**Metabolites identified in rat urine by reversed-phase LC-MS/MS**

Rat urine was analysed by untargeted liquid chromatography–tandem mass spectrometry, and compounds were named by matching fragment spectra to reference libraries. The study concerns organic anion transporters (OATs) in the kidney, which secrete many metabolites made by gut bacteria into the urine.

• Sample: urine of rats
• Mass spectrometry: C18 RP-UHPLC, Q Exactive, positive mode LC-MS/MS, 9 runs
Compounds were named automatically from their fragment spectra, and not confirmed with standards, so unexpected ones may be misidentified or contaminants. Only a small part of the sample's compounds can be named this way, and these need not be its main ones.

• 2,5-Bis(acetylamino)pentanoic acid; seen in 9 of 9 runs
• N6-Threonylcarbamoyladenosine; seen in 9 of 9 runs
• Pantothenic acid; seen in 8 of 9 runs
• Riboflavin; seen in 6 of 9 runs
• Cholic acid; seen in 4 of 9 runs
• N-Acetylphenylalanine; seen in 4 of 9 runs
• N-Benzoylglutamic acid; seen in 4 of 9 runs
• N6-Succinyladenosine; seen in 4 of 9 runs
• Equol; seen in 3 of 9 runs
• O-Desmethylangolensin; seen in 3 of 9 runs
• Phenylacetylglutamine; seen in 3 of 9 runs
• Probenecid; seen in 3 of 9 runs
• Phenylacetylglutamic acid; seen in 2 of 9 runs

Several detected compounds come from gut bacteria. Equol and O-desmethylangolensin are bacterial breakdown products of soy isoflavones such as daidzein, which likely come from the chow, and phenylacetylglutamine is a conjugate of bacterially produced phenylacetate. Probenecid is an OAT-inhibiting drug rather than a metabolite, and its presence in only some runs suggests that some animals were dosed with it.